# Fech – Ferrochelatase, Mesocricetus auratus

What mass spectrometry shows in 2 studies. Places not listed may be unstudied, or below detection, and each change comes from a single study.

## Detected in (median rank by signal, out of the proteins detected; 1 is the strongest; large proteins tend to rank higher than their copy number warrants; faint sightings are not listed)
• inferior colliculus; rank 1600 of 5000 (1 study)
• BHK-21 cells; rank 2800 of 7000 (1 study)

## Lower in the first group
• 4 °C cold exposure vs 37 °C [hamster BHK-21 fibroblast cells]: 1.6-fold (n=4)